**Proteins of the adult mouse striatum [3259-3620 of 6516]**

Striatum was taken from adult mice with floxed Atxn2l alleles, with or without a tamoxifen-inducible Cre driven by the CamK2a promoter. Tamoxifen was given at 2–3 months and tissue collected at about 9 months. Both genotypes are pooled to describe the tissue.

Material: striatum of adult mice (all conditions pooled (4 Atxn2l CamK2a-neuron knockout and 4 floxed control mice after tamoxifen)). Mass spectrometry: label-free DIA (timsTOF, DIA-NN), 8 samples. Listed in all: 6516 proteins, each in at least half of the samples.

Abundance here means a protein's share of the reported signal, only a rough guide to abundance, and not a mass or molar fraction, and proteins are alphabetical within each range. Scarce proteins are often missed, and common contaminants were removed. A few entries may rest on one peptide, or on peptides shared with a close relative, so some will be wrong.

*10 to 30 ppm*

| gene | name | matched species |
| --- | --- | --- |
| ABCA2 |  |  |
| ABCA5 |  |  |
| ABCB1 |  |  |
| ABHD17A |  |  |
| ABTB3 |  |  |
| ADCY1 |  |  |
| ADCY2 |  |  |
| ADGRL2 |  |  |
| ADI1 |  |  |
| ADPRS |  |  |
| AIMP1 |  |  |
| AKAP5 |  |  |
| AMOT |  |  |
| ANAPC4 |  |  |
| ANKRD13A |  |  |
| ANO3 |  |  |
| ANXA2 |  |  |
| ANXA4 |  |  |
| APC |  |  |
| APOD |  |  |
| ARFGAP2 |  |  |
| ARFGEF1 |  |  |
| ARHGAP12 |  |  |
| ARHGAP31 |  |  |
| ARHGAP6 |  |  |
| ARHGEF1 |  |  |
| ARL15 |  |  |
| ARL5A |  |  |
| ARMCX3 |  |  |
| ASTN2 |  |  |
| ATAT1 |  |  |
| ATG4B |  |  |
| ATP12A |  |  |
| ATP6AP1 |  |  |
| ATP6AP2 |  |  |
| ATP6V1C2 |  |  |
| ATP8A2 |  |  |
| ATPAF2 |  |  |
| AVP |  |  |
| BBS2 |  |  |
| BCL11B |  |  |
| BET1 |  |  |
| BICD2 |  |  |
| BMERB1 |  |  |
| BPGM |  |  |
| C11orf54 |  |  |
| C20orf27 |  |  |
| C9orf72 |  |  |
| CACNA1A |  |  |
| CAMK2N2 |  |  |
| CAMLG |  |  |
| CAPN1 |  |  |
| CASQ2 |  |  |
| CAVIN2 |  |  |
| CBLN4 |  |  |
| CBS |  |  |
| CCDC43 |  |  |
| CD2AP |  |  |
| CDH8 |  |  |
| CHAMP1 |  |  |
| CHAT |  |  |
| CHMP1B |  |  |
| CHN1 |  |  |
| CIAO2B |  |  |
| CLMN |  |  |
| CLPX |  |  |
| CNN2 |  |  |
| CNNM3 |  |  |
| CNTN3 |  |  |
| COPS7B |  |  |
| COQ3 |  |  |
| COQ6 |  |  |
| COQ8A |  |  |
| CPLX3 |  |  |
| CPNE3 |  |  |
| CRELD2 |  |  |
| CSNK1A1 |  |  |
| CTIF |  |  |
| CTNNA3 |  |  |
| CTTNBP2NL |  |  |
| CUTA |  |  |
| CYTH1 |  |  |
| DDX50 |  |  |
| DENND11 |  |  |
| DGKD |  |  |
| DHX30 |  |  |
| DNAJB12 |  |  |
| DNAJB6 |  |  |
| DNAJC16 |  |  |
| DOCK1 |  |  |
| DRAP1 |  |  |
| DYNC2LI1 |  |  |
| DYNLL1 |  |  |
| EBAG9 |  |  |
| EIF2B2 |  |  |
| ELMO2 |  |  |
| ELP3 |  |  |
| ELP4 |  |  |
| EML4 |  |  |
| EPM2AIP1 |  |  |
| EPS8L2 |  |  |
| ETNPPL |  |  |
| EXOSC9 |  |  |
| F8A3 |  |  |
| Fam110b | Protein FAM110B | Sylvia atricapilla |
| FAM120C | Constitutive coactivator of PPAR-gamma-like protein 2 isoform X1 | Odobenus rosmarus |
| FCHO2 |  |  |
| FDPS |  |  |
| FGB |  |  |
| FGD4 |  |  |
| FMR1 |  |  |
| FRYL |  |  |
| FUNDC1 |  |  |
| GABRB3 |  |  |
| GAR1 |  |  |
| GARNL3 |  |  |
| GCC2 |  |  |
| GDE1 |  |  |
| GFRA1 |  |  |
| GGPS1 |  |  |
| GID8 |  |  |
| GIGYF2 |  |  |
| GLCCI1 |  |  |
| GLIPR2 |  |  |
| GRIA4 |  |  |
| GRIP1 |  |  |
| GRM4 |  |  |
| GTF2F2 |  |  |
| GTF3C4 |  |  |
| GUCY1A1 |  |  |
| GULP1 |  |  |
| GYS1 |  |  |
| HACE1 |  |  |
| HADH |  |  |
| HAPLN4 |  |  |
| HDAC2 |  |  |
| HEATR5B |  |  |
| HERC1 |  |  |
| HEXA |  |  |
| HKDC1 |  |  |
| IBA57 |  |  |
| ICA1 |  |  |
| ICAM5 |  |  |
| ICMT |  |  |
| IGLON5 |  |  |
| INSR |  |  |
| ITSN2 |  |  |
| JMY |  |  |
| KCNA3 |  |  |
| KCNB1 |  |  |
| KCNJ4 |  |  |
| KCNN2 |  |  |
| KCNN3 |  |  |
| KCNT1 |  |  |
| KIF1B |  |  |
| KLHL3 |  |  |
| LAMP5 |  |  |
| LIMD2 |  |  |
| LMAN1 |  |  |
| LMAN2L |  |  |
| LMO7 |  |  |
| LPIN2 |  |  |
| LRFN2 |  |  |
| LRRC8C |  |  |
| LSM8 |  |  |
| LYSMD2 |  |  |
| LYST |  |  |
| MAIP1 |  |  |
| MAOA |  |  |
| MAP2K7 |  |  |
| MAP3K10 |  |  |
| MAP3K4 |  |  |
| MAP3K7 |  |  |
| MB21D2 |  |  |
| MCFD2 |  |  |
| MPP7 |  |  |
| MRPL1 |  |  |
| MRPL19 |  |  |
| MTUS2 |  |  |
| MVB12B |  |  |
| MYO1B |  |  |
| NAA10 |  |  |
| NAA35 |  |  |
| NAGA |  |  |
| NBAS |  |  |
| NCLN |  |  |
| NCOA2 |  |  |
| NDUFAF6 |  |  |
| NEK9 |  |  |
| NELFB |  |  |
| NHSL1 |  |  |
| NLGN2 |  |  |
| NOCT |  |  |
| NPC1 |  |  |
| NRG2 |  |  |
| NRIP3 |  |  |
| NTRK3 |  |  |
| NUP153 |  |  |
| ODR4 |  |  |
| OLFM3 |  |  |
| OPHN1 |  |  |
| OSBPL2 |  |  |
| OTUD7B |  |  |
| PALD1 |  |  |
| PBDC1 |  |  |
| PBX1 |  |  |
| PCDH19 |  |  |
| PCDH9 |  |  |
| PCIF1 |  |  |
| PCNA |  |  |
| PDE6D |  |  |
| PDE8B |  |  |
| PDPK1 |  |  |
| PEAK1 |  |  |
| PGAP1 |  |  |
| PGM2 |  |  |
| PGS1 |  |  |
| PHF14 |  |  |
| PIP5K1A |  |  |
| PIR |  |  |
| PLCD1 |  |  |
| PLEKHA1 |  |  |
| PLEKHD1 |  |  |
| PLXNA3 |  |  |
| PLXND1 |  |  |
| POLR2B |  |  |
| POLR2F |  |  |
| POLR2L |  |  |
| POMGNT2 |  |  |
| PPAT |  |  |
| PPM1L |  |  |
| PPP1R12B |  |  |
| PPP2R2B |  |  |
| PPP2R2C |  |  |
| PRKAB2 |  |  |
| PRODH |  |  |
| PRPF3 |  |  |
| PRPF4B |  |  |
| PTPN1 |  |  |
| PTPRG |  |  |
| PYCR2 |  |  |
| QARS1 |  |  |
| R3HDM1 |  |  |
| RAB11FIP5 |  |  |
| RAB33A |  |  |
| RALBP1 |  |  |
| RANBP10 |  |  |
| RAP2C |  |  |
| RAPH1 |  |  |
| RASSF2 |  |  |
| RBBP6 |  |  |
| RBBP7 |  |  |
| RBCK1 |  |  |
| RBM17 |  |  |
| RBM22 |  |  |
| RBM3 |  |  |
| RDH13 |  |  |
| RER1 |  |  |
| RFK |  |  |
| RIMOC1 |  |  |
| RIMS2 |  |  |
| RNF2 |  |  |
| RNF40 |  |  |
| ROBO2 |  |  |
| RPL22L1 |  |  |
| RPL26 |  |  |
| RTN4IP1 |  |  |
| SARAF |  |  |
| SASH1 |  |  |
| SCN8A |  |  |
| SDCBP |  |  |
| SEC14L3 |  |  |
| SEC23B |  |  |
| SELENBP1 |  |  |
| SEPTIN10 |  |  |
| SHTN1 |  |  |
| SLAIN1 |  |  |
| SLC18A2 |  |  |
| SLC25A44 |  |  |
| SLC4A8 |  |  |
| SLC6A11 |  |  |
| SMAD1 |  |  |
| SMARCD2 |  |  |
| SMPD3 |  |  |
| SNRK |  |  |
| SNRNP40 |  |  |
| SNRPA1 |  |  |
| SNTB1 |  |  |
| SNX18 |  |  |
| SNX24 |  |  |
| SNX25 |  |  |
| SNX9 |  |  |
| SORL1 |  |  |
| SPCS2 |  |  |
| SRRM1 |  |  |
| STAM2 |  |  |
| STIM2 |  |  |
| STMN4 |  |  |
| STRADA |  |  |
| STX8 |  |  |
| SUOX |  |  |
| SURF4 |  |  |
| SV2B |  |  |
| SYAP1 |  |  |
| TAF15 |  |  |
| TANC1 |  |  |
| TATDN1 |  |  |
| TBC1D13 |  |  |
| TBC1D17 |  |  |
| TBCD |  |  |
| TENM1 |  |  |
| TEX2 |  |  |
| TFRC |  |  |
| TGFA |  |  |
| THOC7 |  |  |
| THUMPD1 |  |  |
| TIA1 |  |  |
| Tmem167a | Protein kish | Cricetulus griseus |
| TMEM87A |  |  |
| TMOD3 |  |  |
| TMUB1 |  |  |
| TNRC6B |  |  |
| TNS1 |  |  |
| TOMM6 |  |  |
| TOX2 |  |  |
| TP53BP1 |  |  |
| TRAPPC11 |  |  |
| TRAPPC2L |  |  |
| TSC1 |  |  |
| TSC22D2 |  |  |
| TSPAN5 |  |  |
| TTC3 |  |  |
| TTL |  |  |
| TTYH1 |  |  |
| UBE3C |  |  |
| UBE4A |  |  |
| UBLCP1 |  |  |
| UBP1 |  |  |
| UFL1 |  |  |
| UFSP2 |  |  |
| ULK3 |  |  |
| UNK |  |  |
| UROD |  |  |
| USP39 |  |  |
| VPS39 |  |  |
| VPS8 |  |  |
| VWA5A |  |  |
| WDR11 |  |  |
| WDR20 |  |  |
| WDR45 |  |  |
| WWC1 |  |  |
| XPR1 |  |  |
| XXYLT1 |  |  |
| YTHDC2 |  |  |
| ZDHHC17 |  |  |
| ZER1 |  |  |
| ZFTRAF1 |  |  |
| ZFYVE21 |  |  |
| ZMAT4 |  |  |
| ZNF22 |  |  |
| ZW10 |  |  |
| ZYG11B |  |  |